## APXS – L-ascorbate peroxidase S, chloroplastic/mitochondrial in Arabidopsis thaliana

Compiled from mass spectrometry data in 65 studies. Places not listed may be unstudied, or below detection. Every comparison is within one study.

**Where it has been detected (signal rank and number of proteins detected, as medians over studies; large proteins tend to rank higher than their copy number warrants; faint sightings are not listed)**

- cell suspension culture | no. 240 of 4800 (1 study)
- whole plant | no. 500 of 4500 (4 studies, 370 to 690)
- cultured cells | no. 460 of 3500 (3 studies, 380 to 610)
- rosette | no. 460 of 3100 (4 studies, 270 to 1000)
- seedling | no. 530 of 3800 (19 studies, middle half 330 to 620)
- root | no. 720 of 5700 (6 studies, 410 to 2400)
- leaf epidermis | no. 600 of 3700 (1 study)
- leaf | no. 480 of 2300 (16 studies, middle half 390 to 570)
- mature pollen | no. 660 of 3700 (1 study)
- leaf epidermis (Arabidopsis thaliana with Fusarium graminearum) | no. 660 of 3600 (1 study)
- seedling (Arabidopsis thaliana with Actinacidiphila cocklensis) | no. 540 of 2400 (1 study)
- seedling (Arabidopsis thaliana with Actinacidiphila bryophytorum) | no. 590 of 2400 (1 study)
- shoot | no. 810 of 4400 (5 studies, 370 to 1900)
- seed | no. 940 of 4400 (2 studies, 470 to 1400)
- dry seed | no. 870 of 2800 (1 study)

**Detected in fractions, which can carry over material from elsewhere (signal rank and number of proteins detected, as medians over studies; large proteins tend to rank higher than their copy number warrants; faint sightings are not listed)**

- cell suspension culture, soluble fraction | no. 110 of 6000 (1 study)
- hypocotyl, cytosol | no. 210 of 2900 (1 study)
- pollen, mitochondria | no. 190 of 880 (1 study)
- seedling, heat-stable proteome | no. 160 of 650 (1 study)
- cotyledon, soluble fraction | no. 350 of 1800 (1 study)
- leaf, apoplastic fluid | no. 330 of 1300 (1 study)
- leaf apoplast, apoplastic fluid (Arabidopsis thaliana with Albugo laibachii) | no. 540 of 2000 (1 study)
- leaf apoplast, apoplastic fluid | no. 530 of 1800 (1 study)
- seed, monosomes | no. 1300 of 6300 (1 study)

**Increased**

- var1-1 mutant vs wild type, under cold stress at 12 °C, in whole Arabidopsis thaliana plants: 2.3x (n=3)
- light-grown vs dark-grown, in Arabidopsis thaliana cell suspension cultures: 2x (n=4)
- carbon starvation vs control with carbon, in Arabidopsis thaliana Col-0 plants: 1.6x (n=4)

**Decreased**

- iron deficiency vs control, in rosette leaves of hydroponically grown Arabidopsis thaliana Col-0 plants: 4.9x (n=4)
- simultaneous copper and iron deficiency vs control, in rosette leaves of hydroponically grown Arabidopsis thaliana Col-0 plants: 3.4x (n=4)

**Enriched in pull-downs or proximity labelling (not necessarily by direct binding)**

- MTF BirA mitochondrial pull-down vs wild-type control pull-down, in streptavidin pull-downs of mitochondria from Arabidopsis thaliana root cell cultures: 3.1x (n=3)
- mRACE pull-down of MTF-labelled mitochondria vs wild-type negative control, root cultures, in mRACE affinity purifications from Arabidopsis thaliana root cultures: 3.7x (n=3)
- mRACE pull-down of MTF-labelled mitochondria vs wild-type negative control, seedlings, in mRACE affinity purifications from seedlings of Arabidopsis thaliana: 2.7x (n=4)

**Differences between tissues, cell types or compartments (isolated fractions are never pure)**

- purified trichomes vs trichome-depleted leaf, in Arabidopsis thaliana: 13x lower (n=4)